## argG (Argininosuccinate synthase) in Clostridioides difficile [Q186Z6]

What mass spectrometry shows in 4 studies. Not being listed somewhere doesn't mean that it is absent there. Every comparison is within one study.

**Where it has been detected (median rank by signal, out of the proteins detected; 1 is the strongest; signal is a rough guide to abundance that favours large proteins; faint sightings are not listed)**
cultured cells (Clostridioides difficile with Agathobacter rectalis): rank 480 of 1700 (1 study)
cultured cells: rank 540 of 1600 (3 studies, 440 to 980)

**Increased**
co-culture with Agathobacter rectalis vs mono-culture — Clostridioides difficile 630 grown anaerobically in mGAM medium — 2.6x (n=4)

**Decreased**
spores vs vegetative cells — spores of Clostridioides difficile 630 vs vegetative cells of Clostridioides difficile 630 grown in culture — 81x (n=3)